Title: Glycine max LOC100814192, fructokinase

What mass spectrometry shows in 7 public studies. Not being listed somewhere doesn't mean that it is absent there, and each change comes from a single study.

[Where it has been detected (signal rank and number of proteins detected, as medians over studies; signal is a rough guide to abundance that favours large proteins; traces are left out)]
- root  #36 of 5500 (1 study)
- radicle  #88 of 3100 (1 study)
- alternative protein food  #190 of 4300 (1 study)
- seed  #230 of 3500 (1 study)
- tofu  #150 of 1300 (1 study)
- miso (microbial community with Glycine max)  #140 of 1200 (1 study)
- leaf  #350 of 4500 (2 studies, 320 to 380)
- tempeh (microbial community with Glycine max)  #300 of 1100 (1 study)